**Pseudomonas putida Chaperone SurA (surA)**

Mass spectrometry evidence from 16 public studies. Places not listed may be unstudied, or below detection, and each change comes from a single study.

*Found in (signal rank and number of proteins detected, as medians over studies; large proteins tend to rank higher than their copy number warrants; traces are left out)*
  cultured cells — #350 of 2000 (16 studies, middle half 290 to 440)

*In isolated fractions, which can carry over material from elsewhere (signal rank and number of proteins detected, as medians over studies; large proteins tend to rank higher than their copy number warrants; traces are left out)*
  cultured cells, culture medium — #96 of 470 (1 study)

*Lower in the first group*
  acetate vs glucose as carbon source, in Pseudomonas putida KT2440 wild-type strain cultures: 2.5× (n=3)
  48 h vs 8 h in tubes, in Pseudomonas putida KT2440 engineered strain 2595: 1.6× (n=3)
  acetate-evolved clone vs parental strain, both grown in 100 mM acetate, in genome-reduced Pseudomonas putida KT2440 SEM1.4 cells grown on acetate minimal medium: 2.1× (n=4)

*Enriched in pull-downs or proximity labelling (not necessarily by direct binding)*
  PQQ2 probe vs native PQQ, in Pseudomonas putida KT2440 cells labeled in situ and enriched on streptavidin: 8.4× (n=4)
  PQQ4 probe vs native PQQ, in Pseudomonas putida KT2440 cells labeled in situ and enriched on streptavidin: 6.2× (n=4)